Homo sapiens Coiled-coil domain-containing protein 146 (CCDC146)

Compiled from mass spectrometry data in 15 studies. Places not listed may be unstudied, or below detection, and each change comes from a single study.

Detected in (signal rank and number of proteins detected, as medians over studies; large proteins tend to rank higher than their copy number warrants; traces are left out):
  adrenal gland [rank 1400 of 6300 (1 study)]
  colon submucosa/wall [rank 960 of 3000 (1 study)]
  iPSC-derived neural stem cells [rank 810 of 1500 (1 study)]
  sperm [rank 1800 of 4000 (5 studies, 1100 to 2700)]
  MUTZ-3 cells [rank 1900 of 4200 (1 study)]
  bronchoalveolar lavage fluid [rank 2600 of 4600 (1 study)]
  A673 cells [rank 3300 of 6300 (1 study)]
  HepAD38 cells [rank 2900 of 4400 (1 study)]

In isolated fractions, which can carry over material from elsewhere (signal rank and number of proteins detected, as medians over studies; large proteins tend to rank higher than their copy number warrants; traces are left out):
  T47D cells, mitochondria [rank 360 of 2100 (1 study)]
  MCF-12F cells, mitochondria [rank 450 of 2100 (1 study)]
  MDA-MB-231 cells, mitochondria [rank 520 of 2100 (1 study)]

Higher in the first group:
  human A673 Ewing sarcoma cells; 3D culture vs 2D adherent culture, control shGFP cells: 1.9× (n=3)

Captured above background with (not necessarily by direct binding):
  streptavidin pull-downs of biotinylated proteins from human T-REx Flp-In HEK293 cells expressing Flag-miniTurbo; miniTurbo-NEDD4-1 proximity labeling vs miniTurbo alone: 5.9× (n=2)
  anti-HSP27 immunoprecipitations from human PC-3 prostate cancer cells; HSP27 immunoprecipitation vs beads-only control: 19× (n=3)